Title: Tubb (Tubulin beta chain), Mesocricetus auratus [A0A1U7R7I2]

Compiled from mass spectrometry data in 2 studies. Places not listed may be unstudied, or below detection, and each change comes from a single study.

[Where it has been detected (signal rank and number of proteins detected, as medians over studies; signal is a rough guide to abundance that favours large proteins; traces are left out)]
  inferior colliculus: no. 110 of 5000 (1 study)
  BHK-21 cells: no. 1100 of 7000 (1 study)

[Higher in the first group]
  hamster BHK-21 fibroblast cells | 4 °C cold exposure vs 37 °C | 1.4-fold (n=4)